## Smtnl2 (Smoothelin-like 2) in Rattus norvegicus [D3ZUC1]

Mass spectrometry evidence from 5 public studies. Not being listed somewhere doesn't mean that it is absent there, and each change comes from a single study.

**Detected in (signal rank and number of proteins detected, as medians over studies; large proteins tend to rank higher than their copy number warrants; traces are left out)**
skeletal muscle  #320 of 3400 (1 study)
tibialis anterior muscle  #220 of 640 (1 study)
primitive heart tube  #880 of 7100 (1 study)
plantaris muscle  #350 of 1100 (1 study)
heart primordium  #3100 of 7200 (1 study)

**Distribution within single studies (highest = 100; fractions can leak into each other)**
skeletal muscle 100, lung 3, kidney 2, testis 1

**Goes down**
neonatal rat ventricular myocytes in culture; Tbx18 transduction vs GFP transduction: 1.3x (n=5)

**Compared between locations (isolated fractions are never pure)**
Rattus norvegicus; leg muscle vs kidney: 55x higher (n=4)